Sir2A (NAD-dependent protein deacylase Sir2A), Plasmodium falciparum [Q8IE47]

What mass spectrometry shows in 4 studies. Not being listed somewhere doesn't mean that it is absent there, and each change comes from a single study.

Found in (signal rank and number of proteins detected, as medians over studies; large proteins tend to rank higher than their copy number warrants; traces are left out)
- ookinetes | #580 of 1400 (1 study)
- stage V gametocytes | #790 of 2300 (1 study)
- cultured cells | #1700 of 4100 (1 study)
- gametocytes | #2100 of 3300 (2 studies, 1200 to 2900)